## Drosophila melanogaster anon-WO0118547.426 (LD38634p)

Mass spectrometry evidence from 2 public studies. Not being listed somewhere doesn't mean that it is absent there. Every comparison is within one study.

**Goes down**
  dissected guts of adult male Drosophila melanogaster | P. entomophila infection (6 h) vs uninfected | 2-fold (n=5)
  dissected guts of adult male Drosophila melanogaster | P. entomophila infection (16 h) vs uninfected | quantified only in male uninfected (n=5)
  indirect flight muscles of adult Drosophila melanogaster | salm knockdown vs wild type | 7.1-fold (n=2)